**LOC100305906 – Glutaredoxin domain-containing protein in Glycine max**

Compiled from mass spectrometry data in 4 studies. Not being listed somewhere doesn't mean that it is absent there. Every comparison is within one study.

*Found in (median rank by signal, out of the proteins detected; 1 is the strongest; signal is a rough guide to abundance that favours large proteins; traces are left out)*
leaf | rank 1000 of 4500 (2 studies, 740 to 1300)
seed | rank 1200 of 3500 (1 study)
root | rank 3000 of 5500 (1 study)